**CNP – 2',3'-cyclic-nucleotide 3'-phosphodiesterase, Equus caballus [A0A5F5PLR4]**

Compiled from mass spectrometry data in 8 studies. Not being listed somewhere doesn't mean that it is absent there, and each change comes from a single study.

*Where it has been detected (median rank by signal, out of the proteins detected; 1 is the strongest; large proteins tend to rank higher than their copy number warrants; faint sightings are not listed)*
* left ventricle  #940 of 4500 (1 study)
* right ventricle  #1000 of 4600 (1 study)
* dental pulp  #480 of 880 (1 study)
* articular cartilage  #900 of 3000 (1 study)
* left atrium  #1100 of 3100 (3 studies, 990 to 2100)
* endometrium  #910 of 2000 (1 study)
* myofibroblasts  #1200 of 3200 (1 study)
* right atrium  #1600 of 3900 (2 studies, 1000 to 2100)
* superficial digital flexor tendon  #1800 of 4600 (1 study)
* deep digital flexor tendon  #1800 of 3900 (1 study)
* common digital extensor tendon  #1800 of 3800 (1 study)